**Mus musculus Cd59b (CD59B glycoprotein)**

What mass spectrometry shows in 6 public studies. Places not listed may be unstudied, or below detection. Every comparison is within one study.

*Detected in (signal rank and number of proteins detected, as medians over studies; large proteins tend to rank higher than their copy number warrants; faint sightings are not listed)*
sperm — no. 970 of 4200 (3 studies, 640 to 2100)
testis — no. 3600 of 6800 (2 studies, 3100 to 4000)
brown adipose tissue — no. 3200 of 4700 (1 study)

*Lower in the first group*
Mov10l1 conditional knockout vs littermate control — testes of adult mice — quantified only in Control (n=5)